## A0A1D5PZY7, WD_REPEATS_REGION domain-containing protein in Gallus gallus

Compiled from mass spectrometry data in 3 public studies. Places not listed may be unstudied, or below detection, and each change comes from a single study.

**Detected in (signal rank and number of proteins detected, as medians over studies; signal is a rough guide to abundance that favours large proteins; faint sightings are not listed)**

bursa of Fabricius (Gallus gallus with Reticuloendotheliosis virus)	rank 2800 of 5600 (1 study)
chondrogenic micromass culture	rank 2900 of 5900 (1 study)
midbrain	rank 4000 of 5800 (1 study)

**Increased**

day 15 vs day 1 of chondrogenic culture — chondrogenic micromass cultures from chicken embryonic limb bud chondroprogenitor cells — 1.7x (n=3)
day 6 vs day 1 of chondrogenic culture — chondrogenic micromass cultures from chicken embryonic limb bud chondroprogenitor cells — 2.6x (n=3)